## VPS35 Vacuolar protein sorting-associated protein 35 in Homo sapiens (entries 1 to 252 of 1263)

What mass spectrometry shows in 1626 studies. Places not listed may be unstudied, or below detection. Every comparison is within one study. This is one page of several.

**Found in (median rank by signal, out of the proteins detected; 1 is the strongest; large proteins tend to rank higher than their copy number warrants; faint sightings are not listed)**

• IGROV1 cells  no. 78 of 5200 (1 study)
• ES-2 cells  no. 77 of 4800 (1 study)
• OVSAHO cells  no. 86 of 5000 (1 study)
• NIH:OVCAR-3 cells  no. 120 of 4900 (1 study)
• CaOV3 cells  no. 140 of 5000 (1 study)
• internal thoracic artery endothelial cells  no. 120 of 3000 (1 study)
• choroid plexus organoids  no. 180 of 6300 (1 study)
• premotor cortex  no. 140 of 3700 (1 study)
• synovial membrane  no. 200 of 7000 (1 study)
• limbal epithelial stem cells  no. 160 of 4100 (1 study)
• osteoblasts  no. 210 of 7100 (1 study)
• organotypic epidermis  no. 220 of 6700 (1 study)
• endothelial cells  no. 170 of 4300 (1 study)
• A549-hACE2 cells  no. 230 of 6700 (1 study)
• KURAMOCHI cells  no. 200 of 5100 (1 study)
• A549-hACE2 cells (Homo sapiens with Severe acute respiratory syndrome coronavirus 2)  no. 240 of 6700 (1 study)
• DKFZ-BT66 cells  no. 220 of 5700 (1 study)
• SK-OV-3 cells  no. 200 of 4400 (4 studies, 49 to 1100)
• Tig120 fibroblasts  no. 180 of 3500 (1 study)
• OECM-1 cells  no. 250 of 6700 (1 study)
• SW1710 cells  no. 160 of 2500 (1 study)
• placenta barrier model  no. 280 of 7000 (1 study)
• MDA-MB-468 cells  no. 250 of 5600 (5 studies, 220 to 570)
• monocytes (Homo sapiens with Zika virus)  no. 180 of 2800 (1 study)
• A549 cells (Homo sapiens with Human adenovirus C serotype 5)  no. 260 of 5600 (1 study)
• DKFZ-BT40 cells  no. 260 of 5600 (1 study)
• macrophages  no. 210 of 3600 (2 studies, 210 to 220)
• temporal cortex  no. 250 of 4800 (2 studies, 190 to 310)
• medulloblastoma tumor  no. 330 of 8300 (1 study)
• TIG-3 cells  no. 300 of 6700 (1 study)
• UPMD2 cells  no. 210 of 3200 (1 study)
• ME-1 cells  no. 280 of 5800 (1 study)
• cortical plate  no. 190 of 2600 (1 study)
• retinal pigment epithelium  no. 320 of 7100 (1 study)
• iPSC-derived retinal pigment epithelium  no. 330 of 7600 (1 study)
• LS1034 cells  no. 340 of 7900 (1 study)
• iPSC-derived microglia  no. 270 of 4800 (4 studies, 140 to 450)
• entorhinal cortex  no. 280 of 4800 (1 study)
• liver sinusoidal endothelial cells  no. 330 of 6800 (1 study)
• GAMG cells  no. 330 of 7000 (2 studies, 260 to 400)
• mammary epithelial and breast cancer cell lines  no. 260 of 4300 (1 study)
• bronchial epithelial cells (Homo sapiens with Severe acute respiratory syndrome coronavirus 2)  no. 290 of 5400 (1 study)
• iPSC-derived neuronal cells  no. 350 of 7600 (1 study)
• intestine  no. 210 of 2600 (1 study)
• bronchial epithelial cells (Homo sapiens with Severe acute respiratory syndrome-related coronavirus)  no. 300 of 5400 (1 study)
• JHOC-5 cells  no. 340 of 6900 (2 studies, 56 to 620)
• bone marrow stromal stem cells  no. 250 of 3700 (1 study)
• lentoid bodies  no. 380 of 8700 (1 study)
• ovarian clear cell carcinoma cells  no. 320 of 6100 (1 study)
• 92-1 cells  no. 220 of 2900 (1 study)
• BJ fibroblasts  no. 210 of 2500 (1 study)
• HCCLM3 cells  no. 320 of 5800 (1 study)
• hTERT RPE-1 cells  no. 350 of 7100 (3 studies, 310 to 610)
• MCF7 and T47D cells  no. 360 of 7400 (1 study)
• perirhinal cortex  no. 290 of 4900 (1 study)
• OCI-AML5 cells  no. 320 of 5900 (1 study)
• MNT-1 cells  no. 320 of 5800 (2 studies, 200 to 440)
• honeycomb cyst airway  no. 250 of 3500 (1 study)
• low-grade serous ovarian cancer cells  no. 250 of 3400 (1 study)
• medulloblastoma  no. 370 of 7700 (2 studies, 320 to 420)
• dental pulp stem cells  no. 280 of 4400 (1 study)
• OE33 cells  no. 290 of 4600 (2 studies, 270 to 310)
• GP2d cells  no. 340 of 6200 (1 study)
• skin mast cells  no. 230 of 2900 (1 study)
• patient-derived tumoroids  no. 350 of 6600 (1 study)
• iPSC-derived macrophages  no. 290 of 4500 (4 studies, 180 to 420)
• EOL-1 cells  no. 330 of 5900 (1 study)
• VM-Cub-1 cells  no. 210 of 2400 (1 study)
• MDA-MB-231-LM2 cells  no. 330 of 5600 (1 study)
• mitral valve  no. 240 of 3000 (1 study)
• A1847 cells  no. 300 of 4400 (1 study)
• Panc 10.05 cells  no. 330 of 5500 (1 study)
• THP-1 macrophages (Homo sapiens with Vaccinia virus)  no. 380 of 7200 (1 study)
• kidney tubular epithelial cells  no. 430 of 9200 (1 study)
• MCF7-TR cells  no. 250 of 3100 (1 study)
• LS180 cells  no. 470 of 11000 (1 study)
• cervical squamous cell carcinoma cells  no. 360 of 6300 (1 study)
• SCC13 cells  no. 300 of 4400 (1 study)
• iPSC-derived astrocytes (Homo sapiens with JC polyomavirus)  no. 400 of 7600 (1 study)
• ML-2 cells  no. 350 of 5800 (1 study)
• skin dermal-epidermal junction  no. 140 of 920 (1 study)
• adipose tissue mast cells  no. 250 of 3000 (1 study)
• MRC-5 cells (Homo sapiens with Simian adenovirus Y25 with Severe acute respiratory syndrome coronavirus 2)  no. 360 of 5900 (1 study)
• vertebra bone marrow  no. 340 of 5400 (1 study)
• iPSC-derived neural cells  no. 420 of 8300 (1 study)
• acute myeloid leukemia cells  no. 310 of 4300 (1 study)
• oocytes  no. 210 of 1900 (1 study)
• SKM-1 cells  no. 370 of 6000 (1 study)
• lung tumor  no. 330 of 4700 (5 studies, 290 to 470)
• BxPC-3 cells  no. 280 of 3300 (3 studies, 280 to 690)
• midbrain organoids  no. 320 of 4400 (2 studies, 250 to 380)
• adipocytes  no. 290 of 3700 (2 studies, 220 to 370)
• differentiated neurons  no. 270 of 3200 (1 study)
• Purkinje cells  no. 290 of 3400 (1 study)
• SW1463 cells  no. 460 of 8600 (1 study)
• microglia  no. 420 of 7200 (1 study)
• peripheral blood AML blasts  no. 370 of 5500 (1 study)
• mature monocyte-derived dendritic cells (Homo sapiens with human herpesvirus 1)  no. 300 of 3800 (1 study)
• CD34+ hematopoietic stem/progenitor cells  no. 410 of 7000 (1 study)
• CA1 region of hippocampus  no. 360 of 5300 (1 study)
• A549 cells (Homo sapiens with Simian adenovirus Y25 with Severe acute respiratory syndrome coronavirus 2)  no. 400 of 6400 (1 study)
• mature monocyte-derived dendritic cells  no. 310 of 3800 (1 study)
• bladder cancer cell lines  no. 350 of 4900 (1 study)
• lymphoblastoid cells  no. 300 of 3600 (2 studies, 300 to 310)
• cancer-associated fibroblasts  no. 420 of 6700 (2 studies, 350 to 480)
• KM12L4a cells  no. 390 of 5600 (1 study)
• low-density neutrophils  no. 290 of 3200 (1 study)
• RCC4 cells  no. 410 of 6300 (1 study)
• HFFF2 cells (Homo sapiens with Human betaherpesvirus 5)  no. 430 of 6800 (1 study)
• Caco-2 cells (Homo sapiens with Severe acute respiratory syndrome coronavirus 2)  no. 370 of 5100 (4 studies, 230 to 640)
• UM-UC-3 cells  no. 340 of 4100 (2 studies, 170 to 500)
• Patu-T cells  no. 270 of 2800 (1 study)
• enteroids  no. 420 of 6300 (1 study)
• PLB-985 cells  no. 400 of 5900 (1 study)
• urothelial tumor cells  no. 320 of 3700 (1 study)
• induced neurons  no. 400 of 5900 (5 studies, 320 to 1200)
• WaGa cells (Homo sapiens with Merkel cell polyomavirus)  no. 340 of 4200 (1 study)
• giant cell tumor of bone cells  no. 440 of 7000 (1 study)
• BT-474 cells  no. 410 of 5800 (4 studies, 180 to 590)
• mature monocyte-derived dendritic cells (Homo sapiens with human herpesvirus 2)  no. 330 of 3800 (1 study)
• NALM-6 cells  no. 480 of 8100 (1 study)
• ABC-1 cells  no. 310 of 3300 (1 study)
• osteosarcoma cells  no. 450 of 7100 (1 study)
• U-87 MG cells  no. 380 of 5200 (4 studies, 280 to 710)
• hepatic stellate cells  no. 430 of 6400 (1 study)
• PL-21 cells  no. 400 of 5700 (1 study)
• ovarian tumor  no. 460 of 7300 (3 studies, 420 to 610)
• TT cells  no. 480 of 8100 (1 study)
• PC-3 cells  no. 410 of 5800 (10 studies, middle half 350 to 700)
• cortical organoids  no. 380 of 4800 (5 studies, 130 to 720)
• NB1 cells  no. 500 of 8300 (2 studies, 480 to 510)
• SKOV3-IP1 cells  no. 430 of 6300 (1 study)
• SNU-423 cells  no. 440 of 6600 (1 study)
• SCaBER cells  no. 400 of 5400 (1 study)
• bone marrow stromal cells  no. 290 of 2800 (2 studies, 250 to 340)
• AsPC-1 cells  no. 350 of 4000 (3 studies, 150 to 420)
• Kasumi-1 cells  no. 370 of 4500 (3 studies, 360 to 390)
• LM3 cells  no. 400 of 5300 (1 study)
• H292 cells  no. 230 of 1700 (1 study)
• MEL202 R625G-DEG cells  no. 490 of 7900 (1 study)
• HFFF-TERT fibroblasts  no. 460 of 6900 (2 studies, 410 to 510)
• gastric tumor tissue  no. 220 of 1500 (1 study)
• synovial fibroblasts  no. 430 of 6000 (1 study)
• meibomian gland carcinoma cells  no. 340 of 3800 (1 study)
• peripheral blood leukemia cells  no. 420 of 5600 (3 studies, 330 to 430)
• olfactory bulb  no. 310 of 3000 (2 studies, 250 to 370)
• pleura  no. 420 of 5500 (1 study)
• monocyte-derived mature dendritic cells (Homo sapiens with Human alphaherpesvirus 1)  no. 350 of 3900 (1 study)
• NB4 cells  no. 400 of 4900 (2 studies, 390 to 400)
• OKF6/TERT1 cells  no. 370 of 4100 (1 study)
• SK-BR-3 cells  no. 430 of 5600 (3 studies, 130 to 800)
• iPSC-derived myoblasts  no. 430 of 5700 (1 study)
• A549 cells (Homo sapiens with Influenza B virus)  no. 420 of 5300 (1 study)
• BT-549 cells  no. 440 of 5900 (4 studies, 350 to 900)
• dermal microvascular endothelial cells  no. 470 of 6700 (2 studies, 190 to 750)
• neuroepithelial stem cells  no. 330 of 3200 (1 study)
• JeKo-1 cells  no. 430 of 5500 (1 study)
• iPSC-derived cortical neurons  no. 430 of 5500 (2 studies, 170 to 680)
• cultured cancer cells  no. 530 of 8300 (1 study)
• KG-1 cells  no. 450 of 6000 (1 study)
• UT-7 cells  no. 450 of 5900 (1 study)
• dermal fibroblasts  no. 430 of 5300 (10 studies, middle half 370 to 730)
• skin fibroblasts  no. 370 of 3900 (10 studies, middle half 300 to 410)
• dentate gyrus  no. 410 of 4900 (1 study)
• SNU-C5 cells (Homo sapiens with Escherichia coli)  no. 560 of 9100 (1 study)
• monocyte-derived mature dendritic cells  no. 360 of 3900 (1 study)
• lymphoma cell lines  no. 560 of 9100 (1 study)
• NCI-H292 cells  no. 260 of 2000 (1 study)
• Calu-3 cells (Homo sapiens with Severe acute respiratory syndrome coronavirus 2)  no. 500 of 7400 (4 studies, 380 to 700)
• colon goblet cells  no. 490 of 6800 (1 study)
• HFFF2 cells  no. 490 of 6700 (1 study)
• HFFF-TERT fibroblasts (Homo sapiens with Vaccinia virus)  no. 500 of 6900 (2 studies, 460 to 540)
• thoracic aorta  no. 490 of 6800 (1 study)
• renal proximal tubular epithelial cells (Homo sapiens with BK polyomavirus)  no. 520 of 7500 (1 study)
• urothelial cells (Homo sapiens with BK polyomavirus)  no. 520 of 7500 (1 study)
• dermal lymphatic endothelial cells  no. 410 of 4600 (1 study)
• OCI-AML2 cells  no. 430 of 5200 (2 studies, 390 to 480)
• astrocytes  no. 380 of 4000 (3 studies, 360 to 880)
• chronic lymphocytic leukemia cells  no. 370 of 3800 (3 studies, 360 to 850)
• SET-2 cells  no. 470 of 5900 (1 study)
• N/TERT keratinocytes  no. 420 of 4700 (1 study)
• NCI-H1568 cells  no. 520 of 7200 (1 study)
• fibroblasts (Homo sapiens with Murine respirovirus)  no. 520 of 7300 (1 study)
• RS4;11 cells  no. 470 of 5800 (1 study)
• brain microvascular endothelial cells  no. 430 of 4900 (5 studies, 370 to 1100)
• pelvis bone marrow  no. 450 of 5500 (1 study)
• iris  no. 320 of 2800 (1 study)
• HL-60 cells  no. 420 of 4600 (6 studies, 360 to 1100)
• HFFF-TERT fibroblasts (Homo sapiens with human cytomegalovirus)  no. 470 of 5800 (1 study)
• uterosacral ligament  no. 180 of 870 (1 study)
• 1321N1 cells  no. 640 of 11000 (1 study)
• H4 neuroglioma cells  no. 360 of 3500 (1 study)
• colorectal cancer organoids  no. 420 of 4600 (4 studies, 270 to 1300)
• fibroblasts (Homo sapiens with human cytomegalovirus)  no. 510 of 6600 (1 study)
• renal proximal tubular epithelial cells  no. 540 of 7500 (1 study)
• CHLA-266 cells  no. 330 of 2700 (1 study)
• urothelial tumoroids  no. 390 of 3800 (1 study)
• visceral adipose tissue  no. 300 of 2300 (3 studies, 290 to 630)
• LX-2 cells  no. 540 of 7300 (2 studies, 370 to 700)
• intestinal epithelial cell monolayers  no. 460 of 5500 (1 study)
• OV81.2 cells  no. 530 of 7200 (1 study)
• SIG-M5 cells  no. 480 of 5800 (1 study)
• MIA PaCa-2 cells  no. 450 of 5100 (13 studies, middle half 380 to 520)
• SUIT-2.028 cells  no. 260 of 1700 (1 study)
• iPSC-derived dopaminergic neurons  no. 590 of 8800 (1 study)
• tumor pericytes  no. 470 of 5600 (1 study)
• kidney cortex  no. 430 of 4600 (2 studies, 420 to 450)
• UPMM3 cells  no. 360 of 3200 (1 study)
• podocytes  no. 330 of 2700 (2 studies, 310 to 350)
• U251 cells  no. 470 of 5400 (3 studies, 210 to 720)
• SW1990 cells  no. 540 of 7000 (1 study)
• HEL92.1.7 cells  no. 490 of 5800 (1 study)
• SNU-C5 cells  no. 580 of 8000 (1 study)
• paraganglioma  no. 380 of 3500 (1 study)
• iPSC-derived neurons  no. 530 of 6800 (6 studies, 360 to 1400)
• transplanted colon organoids  no. 440 of 4700 (1 study)
• skull bone marrow  no. 430 of 4300 (1 study)
• A549-ACE2 cells (Homo sapiens with Severe acute respiratory syndrome-related coronavirus)  no. 490 of 5700 (1 study)
• skeletal muscle myotubes  no. 380 of 3400 (2 studies, 240 to 520)
• ARPE-19 cells  no. 530 of 6600 (2 studies, 510 to 550)
• BJ-5ta cells  no. 520 of 6400 (1 study)
• cerebellum  no. 400 of 3700 (5 studies, 280 to 830)
• epidermis  no. 310 of 2300 (3 studies, 250 to 450)
• cortical neurons  no. 310 of 2200 (1 study)
• OCI-AML3 cells  no. 430 of 4300 (3 studies, 390 to 1100)
• H441 cells  no. 570 of 7600 (3 studies, 570 to 1000)
• urothelial cells  no. 570 of 7500 (1 study)
• SGBS preadipocytes  no. 340 of 2600 (1 study)
• brown adipocytes  no. 360 of 3100 (1 study)
• MV4-11 cells  no. 530 of 6300 (6 studies, 330 to 1100)
• ventricular zone  no. 340 of 2600 (1 study)
• K562 cells  no. 510 of 5900 (24 studies, middle half 410 to 760)
• cerebral cortex  no. 450 of 4600 (6 studies, 340 to 770)
• HFF-1 cells (Homo sapiens with Human betaherpesvirus 5)  no. 470 of 5100 (1 study)
• A549-ACE2 cells  no. 500 of 5700 (3 studies, 490 to 690)
• NCI-H838 cells  no. 370 of 3100 (1 study)
• COR-L24 cells  no. 610 of 8500 (1 study)
• trophoblast stem cells  no. 480 of 5200 (2 studies, 460 to 500)
• NCI-H1975 cells  no. 490 of 5500 (2 studies, 380 to 610)
• pancreatic duct-like organoids  no. 480 of 5200 (2 studies, 270 to 700)
• A549 cells  no. 530 of 6200 (31 studies, middle half 390 to 760)
• differentiated neural progenitor cells  no. 520 of 5900 (1 study)
• monocyte-derived mature dendritic cells (Homo sapiens with Human alphaherpesvirus 2)  no. 420 of 3900 (1 study)
• NCI-H660 cells  no. 660 of 9500 (1 study)
• T24 cells  no. 450 of 4400 (4 studies, 310 to 630)
• A549-ACE2 cells (Homo sapiens with Severe acute respiratory syndrome coronavirus 2)  no. 510 of 5700 (3 studies, 460 to 720)
• Ewing sarcoma cells  no. 580 of 7300 (1 study)
• colorectal adenoma  no. 490 of 5200 (2 studies, 390 to 590)
• cardiac endothelial cells  no. 620 of 8400 (1 study)
• blood neutrophils  no. 420 of 3800 (9 studies, middle half 320 to 490)
• PSN1 cells  no. 640 of 8900 (1 study)
• pelvis  no. 500 of 5400 (1 study)